**Homo sapiens NOM1, Nucleolar MIF4G domain-containing protein 1 (entries 1 to 218 of 436)**

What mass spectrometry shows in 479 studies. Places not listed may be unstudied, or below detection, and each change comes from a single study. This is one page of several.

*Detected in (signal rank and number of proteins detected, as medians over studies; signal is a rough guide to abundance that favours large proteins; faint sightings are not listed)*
* CHP-212 cells [#480 of 1900 (1 study)]
* MDA-MB-435 cells [#610 of 2000 (1 study)]
* PEO1 cells [#1300 of 6300 (1 study)]
* MEL202 R625G-DEG cells [#1500 of 7900 (1 study)]
* OV231 cells [#1500 of 7200 (1 study)]
* HCT-15 cells [#1300 of 5400 (1 study)]
* TIG-3 cells [#1500 of 6700 (1 study)]
* OECM-1 cells [#1500 of 6700 (1 study)]
* RKO cells [#1500 of 5900 (7 studies, 320 to 2000)]
* GSC456 glioblastoma stem cells [#1700 of 7000 (1 study)]
* PSN1 cells [#1900 of 8900 (1 study)]
* HT-1080 cells [#1800 of 8200 (3 studies, 1700 to 2300)]
* embryoid bodies [#1800 of 7200 (1 study)]
* Flp-In T-REx 293 cells [#2000 of 8300 (1 study)]
* RC-K8 cells [#2000 of 7800 (1 study)]
* JeKo-1 cells [#1700 of 5500 (1 study)]
* K029A cells [#1900 of 6600 (1 study)]
* WM239A cells [#2000 of 7200 (1 study)]
* MDA-MB-231-LM2 cells [#1700 of 5600 (1 study)]
* OCI-Ly1 cells [#2100 of 7900 (1 study)]
* LP-1 cells [#2200 of 8100 (1 study)]
* Flp-In 293 cells [#2200 of 7700 (1 study)]
* pancreatic cancer cells [#2000 of 6300 (3 studies, 1700 to 2500)]
* KMS-34 cells [#1800 of 4700 (1 study)]
* OPM-2 cells [#2300 of 8100 (1 study)]
* HAP1 cells [#2200 of 7100 (9 studies, middle half 2000 to 3400)]
* NCI-H23 cells [#1900 of 5400 (2 studies, 1400 to 2500)]
* JJN-3 cells [#2400 of 8400 (1 study)]
* N/TERT-1 keratinocytes [#2200 of 6900 (1 study)]
* KYSE-270 cells [#2500 of 8300 (1 study)]
* KCNR cells [#2500 of 8700 (1 study)]
* Huh7 cells (Homo sapiens with MERS coronavirus) [#2300 of 6900 (1 study)]
* NALM-6 cells [#2500 of 8100 (1 study)]
* prostate cancer cells [#2700 of 9600 (1 study)]
* Ishikawa cells [#2300 of 6800 (1 study)]
* MIA PaCa-2 cells [#2200 of 6100 (8 studies, middle half 1800 to 2600)]
* MOLT-4 cells [#2100 of 5600 (2 studies, 1500 to 2800)]
* OV81.2 cells [#2400 of 7200 (1 study)]
* foreskin fibroblasts [#2400 of 7200 (1 study)]
* MD55A3 cells [#2500 of 7700 (1 study)]
* KM12L4a cells [#2200 of 5600 (1 study)]
* cultured cancer cells [#2700 of 8300 (1 study)]
* SK-OV-3 cells [#1600 of 2900 (1 study)]
* MAST109 cells [#2800 of 8700 (1 study)]
* Huh7 cells (Homo sapiens with SARS coronavirus) [#2400 of 6500 (1 study)]
* A673 cells [#2400 of 6300 (1 study)]
* PLB-985 cells [#2300 of 5900 (1 study)]
* SU.86.86 cells [#2700 of 7900 (1 study)]
* BT-20 cells [#2700 of 8100 (1 study)]
* HCCLM3 cells [#2300 of 5800 (1 study)]
* T2 cells [#2100 of 4700 (1 study)]
* fibroblasts (Homo sapiens with human cytomegalovirus) [#2500 of 6600 (1 study)]
* 22Rv1 cells [#2400 of 6000 (5 studies, 1100 to 3800)]
* cultured breast cell line [#2600 of 6900 (1 study)]
* HCT116 cells [#2500 of 6300 (21 studies, middle half 2200 to 2900)]
* A549-ACE2 cells (Homo sapiens with Severe acute respiratory syndrome coronavirus 2) [#2400 of 5700 (2 studies, 1900 to 2900)]
* OCI-AML3 cells [#2300 of 5200 (2 studies, 1600 to 3000)]
* SW480 and SW620 cells [#1900 of 3700 (1 study)]
* A549 cells (Homo sapiens with Human adenovirus C serotype 5) [#2400 of 5600 (1 study)]
* HL-60 cells [#2400 of 5500 (4 studies, 1900 to 2900)]
* A549-ACE2 cells [#2400 of 5700 (2 studies, 1800 to 3100)]
* embryonic stem cells [#2900 of 8000 (4 studies, 2700 to 4100)]
* SW480 cells [#2700 of 6900 (7 studies, 2200 to 3500)]
* KBM-7 cells [#2800 of 7500 (1 study)]
* PNT1A cells [#2400 of 5300 (1 study)]
* T-ALL cells [#2300 of 4800 (2 studies, 1400 to 3200)]
* HEK293T cells [#2600 of 6300 (26 studies, middle half 2200 to 3200)]
* OVCAR-8 cells [#2600 of 6300 (2 studies, 2500 to 2800)]
* 293T cells [#2900 of 7600 (1 study)]
* 293T cells (Homo sapiens with Severe acute respiratory syndrome coronavirus 2) [#2900 of 7600 (1 study)]
* MDA-MB-231 cells [#2500 of 5900 (17 studies, middle half 2100 to 2800)]
* HEK293 Flp-In cells [#3100 of 8400 (1 study)]
* CD8+ CAR-T cells [#2700 of 6400 (1 study)]
* PL-21 cells [#2500 of 5700 (1 study)]
* EBC-1 cells [#2800 of 7100 (1 study)]
* NB4 cells [#2600 of 6000 (1 study)]
* Huh7 cells (Homo sapiens with Severe acute respiratory syndrome coronavirus 2) [#2900 of 7600 (1 study)]
* OCI-AML2 cells [#2500 of 5200 (2 studies, 2000 to 2900)]
* NCI-H1568 cells [#2900 of 7200 (1 study)]
* HPAC cells [#2700 of 6100 (1 study)]
* SNU-C5 cells (Homo sapiens with Escherichia coli) [#3300 of 9100 (1 study)]
* SEM cells [#3100 of 8100 (1 study)]
* bladder cancer cell lines [#2400 of 4900 (1 study)]
* MCF10A cells [#2900 of 7200 (5 studies, 1900 to 4400)]
* cancer cell lines [#2900 of 6900 (2 studies, 2500 to 3300)]
* SUM159PT cells [#2800 of 6400 (3 studies, 2400 to 4300)]
* colon cancer cells [#2700 of 6100 (1 study)]
* MM.1S cells [#2700 of 5900 (7 studies, 1400 to 4200)]
* 1BR3-hTERT cells [#3000 of 7400 (1 study)]
* HT-29 cells [#3100 of 7500 (5 studies, 1400 to 5000)]
* NCI-H929 cells [#3300 of 8500 (1 study)]
* SK-MEL-2 cells [#2900 of 6600 (1 study)]
* Huh7 cells [#3100 of 7600 (7 studies, 2300 to 5600)]
* A549 cells (Homo sapiens with Simian adenovirus Y25 with Severe acute respiratory syndrome coronavirus 2) [#2900 of 6400 (1 study)]
* QBI-293 cells [#3000 of 7000 (1 study)]
* HMC3 cells [#3200 of 8100 (2 studies, 2700 to 3800)]
* THP-1 cells [#2800 of 6100 (10 studies, middle half 2600 to 3000)]
* NCI-H1975 cells [#3200 of 7900 (1 study)]
* MNT-1 cells [#2700 of 5800 (2 studies, 2000 to 3500)]
* PANC-1 cells [#3100 of 7200 (4 studies, 2400 to 3600)]
* gastric cancer cell lines [#3200 of 7500 (1 study)]
* T24 cells [#3200 of 7700 (2 studies, 1800 to 4600)]
* 1321N1 cells [#3800 of 11000 (1 study)]
* GP2d cells [#2900 of 6200 (1 study)]
* A375 cells [#3000 of 6800 (7 studies, 1200 to 4300)]
* HEK293T cells (Homo sapiens with Severe acute respiratory syndrome coronavirus 2) [#2700 of 5200 (1 study)]
* UM-UC-3 cells [#2600 of 5200 (1 study)]
* AsPC-1 cells [#3000 of 6700 (1 study)]
* OVCAR-3 cells [#3400 of 8700 (2 studies, 2200 to 4700)]
* SNU-C5 cells [#3300 of 8000 (1 study)]
* lymphoma cell lines [#3500 of 9100 (1 study)]
* U-87 MG cells [#3300 of 7900 (2 studies)]
* imBMEP-A cells [#2200 of 3500 (1 study)]
* A-498 cells [#3200 of 7400 (1 study)]
* Jurkat cells [#3100 of 7000 (10 studies, middle half 2600 to 3600)]
* VCaP cells [#3100 of 7100 (1 study)]
* MCF-7 cells [#3100 of 6900 (15 studies, middle half 2900 to 4000)]
* Mast97 cells [#3500 of 8700 (1 study)]
* HEK293 cells [#3200 of 7100 (28 studies, middle half 2500 to 3900)]
* Ramos cells [#2800 of 5500 (4 studies, 2500 to 3100)]
* T47D cells [#2900 of 5600 (1 study)]
* BLM cells [#3400 of 7700 (1 study)]
* CD4+ T cells [#3400 of 7700 (2 studies, 1900 to 5000)]
* BT-474 cells [#3400 of 7700 (2 studies, 2300 to 4600)]
* MM6 cells [#3000 of 5900 (1 study)]
* K562 cells [#3300 of 7000 (14 studies, middle half 1900 to 3800)]
* KM12 cells [#2900 of 5500 (2 studies, 2400 to 3400)]
* trophectoderm-like cells [#3700 of 8600 (1 study)]
* SK-BR-3 cells [#3000 of 5700 (2 studies, 2800 to 3200)]
* Calu-3 cells [#3400 of 7400 (2 studies, 3200 to 3700)]
* SIG-M5 cells [#3000 of 5800 (1 study)]
* A549 cells (Homo sapiens with Influenza A virus) [#3700 of 8600 (3 studies, 1800 to 4300)]
* tumor pericytes [#3000 of 5600 (1 study)]
* urothelial cells (Homo sapiens with BK polyomavirus) [#3500 of 7500 (1 study)]
* A431 cells [#3600 of 8000 (2 studies, 3500 to 3700)]
* T-REx-293 cells [#3400 of 7100 (2 studies)]
* A375R cells [#3000 of 5600 (1 study)]
* urothelial cells [#3500 of 7500 (1 study)]
* HepG2 cells [#3600 of 7800 (12 studies, middle half 2900 to 4500)]
* EOL-1 cells [#3100 of 5900 (1 study)]
* SK-HEP-1 cells [#2400 of 3600 (1 study)]
* TT cells [#3700 of 8100 (1 study)]
* ME-1 cells [#3100 of 5800 (1 study)]
* proximal tubular epithelial cells [#3200 of 6400 (1 study)]
* Kasumi-1 cells [#2700 of 4500 (3 studies, 2200 to 2900)]
* 451Lu cells [#2600 of 4000 (1 study)]
* RPMI-8226 cells [#3200 of 6200 (2 studies, 2600 to 3800)]
* AMO-1 cells [#3000 of 5300 (1 study)]
* MFM223 and MDA-MB-231 cells [#3400 of 6900 (1 study)]
* SaOS-2 cells [#3500 of 7000 (1 study)]
* AML cells [#3200 of 6000 (3 studies, 2200 to 4000)]
* SNU-423 cells [#3400 of 6600 (1 study)]
* kidney tubular epithelial cells [#4000 of 9200 (1 study)]
* SW620 cells [#3400 of 6800 (3 studies, 2400 to 4300)]
* Mono-Mac-6 cells [#3200 of 6000 (1 study)]
* DAOY cells [#3500 of 7000 (1 study)]
* 143B cells [#2800 of 4500 (1 study)]
* MEG-01 cells [#3600 of 7300 (2 studies, 3300 to 3900)]
* ML-2 cells [#3200 of 5800 (1 study)]
* UT-7 cells [#3200 of 5900 (1 study)]
* LM2 cells [#3600 of 7400 (1 study)]
* T cells [#2800 of 4400 (1 study)]
* NCI-H292 cells [#3300 of 6000 (1 study)]
* LX-2 cells [#3600 of 7300 (2 studies, 3400 to 3800)]
* renal proximal tubular epithelial cells [#3700 of 7500 (1 study)]
* acute myeloid leukemia cells [#2800 of 4300 (1 study)]
* renal proximal tubular epithelial cells (Homo sapiens with BK polyomavirus) [#3700 of 7500 (1 study)]
* Hep3B2.1-7 cells [#3500 of 6600 (1 study)]
* HaCaT cells (Homo sapiens with Human alphaherpesvirus 1) [#3300 of 5800 (1 study)]
* SH-SY5Y cells [#4000 of 8400 (9 studies, middle half 3200 to 4100)]
* H460 cells [#3000 of 4800 (2 studies, 1800 to 4200)]
* HMy2.C1R cells [#3800 of 7700 (1 study)]
* U937 cells [#3400 of 6100 (4 studies, 1600 to 3400)]
* RS4;11 cells [#3300 of 5800 (1 study)]
* SK-MEL-147 cells [#3900 of 8000 (1 study)]
* breast [#3700 of 7300 (1 study)]
* SD-1 cells [#3300 of 5700 (1 study)]
* HLE-B3 cells [#3000 of 4600 (1 study)]
* SW1990 cells [#3700 of 7000 (1 study)]
* MCF7 and T47D cells [#3800 of 7400 (1 study)]
* HEL92.1.7 cells [#3400 of 5800 (1 study)]
* Burkitt lymphoma tumor [#3100 of 4900 (1 study)]
* GAMG cells [#3800 of 7400 (1 study)]
* induced pluripotent stem cells [#3900 of 7800 (13 studies, middle half 2700 to 4000)]
* Huh1 cells [#3400 of 5900 (2 studies, 2300 to 4500)]
* KM12SM cells [#3600 of 6700 (1 study)]
* HEK293A cells [#2900 of 4400 (1 study)]
* HaCaT cells [#4100 of 8400 (3 studies, 3200 to 4900)]
* Caco-2 cells (Homo sapiens with Severe acute respiratory syndrome coronavirus 2) [#3600 of 6300 (2 studies, 3200 to 4000)]
* Merkel cell carcinoma xenograft tumor (Homo sapiens with Mus musculus) [#4700 of 11000 (1 study)]
* MDA-MB-468 cells [#3700 of 6700 (3 studies, 2900 to 3800)]
* CD34+ hematopoietic stem/progenitor cells [#3800 of 7000 (1 study)]
* SK-N-BE(2) cells [#3700 of 6800 (2 studies, 3300 to 4100)]
* MOLM-13 cells [#3900 of 7600 (2 studies, 3200 to 4700)]
* fibroblasts [#3900 of 7500 (2 studies, 3700 to 4200)]
* BT-549 cells [#3900 of 7200 (2 studies, 3000 to 4700)]
* KG-1 cells [#3500 of 6000 (1 study)]
* HEL cells [#3400 of 5500 (1 study)]
* HFFF-TERT fibroblasts (Homo sapiens with Human betaherpesvirus 5) [#4000 of 7800 (1 study)]
* U1 cells (Homo sapiens with Human immunodeficiency virus 1) [#3700 of 6400 (1 study)]
* MV4-11 cells [#3900 of 7400 (3 studies, 3500 to 5200)]
* A549 cells (Homo sapiens with Influenza B virus) [#3300 of 5300 (1 study)]
* Hs 578T cells [#3400 of 5600 (2 studies, 3100 to 3800)]
* NCI-H2030 cells [#3600 of 6200 (1 study)]
* OE33 cells [#3400 of 5500 (1 study)]
* SKM-1 cells [#3600 of 6000 (1 study)]
* colorectal cancer organoids [#3600 of 6200 (1 study)]
* KM12C cells [#3900 of 6800 (1 study)]
* glioblastoma cells [#4400 of 8700 (2 studies, 2900 to 5900)]
* THP-1 macrophages [#3700 of 6300 (2 studies, 3100 to 4400)]
* Calu-3 cells (Homo sapiens with Severe acute respiratory syndrome coronavirus 2) [#4100 of 7400 (3 studies, 3200 to 4600)]
* hCMEC/D3 cells [#3500 of 5500 (2 studies, 1700 to 5300)]
* pluripotent stem cells [#3600 of 5600 (1 study)]
* adrenal gland [#3800 of 6300 (1 study)]
* KG-1a cells [#3700 of 6000 (1 study)]
* LS180 cells [#5000 of 11000 (1 study)]
* BE(2)-C cells [#4100 of 7400 (1 study)]
* Caco-2 cells [#4100 of 7400 (1 study)]